# Acap2 Arf-GAP with coiled-coil, ANK repeat and PH domain-containing protein 2 in Rattus norvegicus

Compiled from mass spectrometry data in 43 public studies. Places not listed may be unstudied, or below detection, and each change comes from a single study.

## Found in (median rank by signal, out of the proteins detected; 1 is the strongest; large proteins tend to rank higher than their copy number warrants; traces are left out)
* NR8383 cells  #1400 of 6000 (1 study)
* lateral septum  #1100 of 3800 (1 study)
* PC12 cells  #1200 of 2900 (2 studies, 980 to 1500)
* neurointermediate lobe of pituitary  #2200 of 7400 (2 studies, 1600 to 2800)
* R28 cells  #1700 of 4200 (1 study)
* hippocampus  #1900 of 5200 (6 studies, 1200 to 3300)
* lung  #1900 of 5100 (3 studies, 1700 to 2500)
* spinal cord  #2200 of 6200 (3 studies, 2000 to 3600)
* medial amygdala  #1900 of 4500 (1 study)
* INS-1E cells  #3200 of 10000 (1 study)
* nucleus accumbens  #2400 of 5900 (2 studies, 2100 to 2800)
* frontal cortex  #2400 of 5800 (2 studies, 2300 to 2500)
* cultured neuronal cells  #2600 of 6300 (1 study)
* cardiac fibroblasts  #1700 of 2800 (1 study)
* cardiomyocytes  #2200 of 4200 (2 studies, 2100 to 2300)
* INS-1 832/13 cells  #2000 of 3200 (1 study)
* glomerulus  #2700 of 6200 (1 study)
* trigeminal ganglion  #2500 of 4800 (1 study)
* oligodendrocyte precursor cells  #2200 of 3400 (1 study)
* primitive heart tube  #3200 of 7100 (1 study)
* medial prefrontal cortex  #2600 of 4500 (1 study)
* heart primordium  #3300 of 7200 (1 study)
* cerebral cortex  #2500 of 3900 (1 study)
* heart  #3500 of 6700 (1 study)
* INS-1 cells  #3100 of 5000 (1 study)
* left atrium  #3300 of 5600 (1 study)
* kidney  #3800 of 7300 (3 studies, 3500 to 4700)
* right atrium  #3400 of 5700 (1 study)
* right ventricle  #3400 of 5300 (1 study)
* kidney tubules  #3600 of 5900 (1 study)
* submandibular gland  #3200 of 4700 (1 study)
* left ventricle  #3500 of 5400 (1 study)
* bone marrow mesenchymal stromal cells  #4000 of 7300 (1 study)
* cerebellar white matter  #3400 of 4900 (1 study)
* cerebellum molecular layer  #3600 of 5100 (1 study)

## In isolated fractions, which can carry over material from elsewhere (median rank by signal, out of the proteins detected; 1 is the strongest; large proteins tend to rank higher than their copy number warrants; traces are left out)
* INS-1E cells, cytoplasm  #1400 of 6800 (1 study)

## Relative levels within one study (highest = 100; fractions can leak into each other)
* fractions of INS-1E cells: cytoplasm 100, whole 27, nucleus 4, membranes 2

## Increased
* neonatal rat ventricular myocytes in culture; Tbx18 transduction vs GFP transduction: 1.3× (n=5)

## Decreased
* hippocampus of 8.5-month-old male rats; NHE6 knockout vs wild type: 1.4× (n=7)

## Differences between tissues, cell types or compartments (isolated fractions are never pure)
* Rattus norvegicus INS-1E cells; cytoplasm vs total lysate: 2.7× higher (n=3)
* Rattus norvegicus INS-1E cells; membrane fraction vs total lysate: 14× lower (n=3)
* Rattus norvegicus INS-1E cells; nucleus vs total lysate: 6.4× lower (n=3)
* Rattus norvegicus; tubules vs glomeruli, after ex vivo perifusion: 2.3× lower (n=3)
* Rattus norvegicus; lung vs kidney: 1.6× higher (n=4)

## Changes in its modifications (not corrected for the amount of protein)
* S573 phosphorylation (Q5FVC7): differentiated rat L6 myotubes; DNP vs untreated: 7.5× higher (n=4)
* S573 phosphorylation (Q5FVC7): differentiated rat L6 myotubes; aripiprazole vs untreated: 6.1× higher (n=4)
* S576 phosphorylation (Q5FVC7): differentiated rat L6 myotubes; DNP vs untreated: 6.7× higher (n=4)
* S576 phosphorylation (Q5FVC7): differentiated rat L6 myotubes; aripiprazole vs untreated: 6.3× higher (n=4)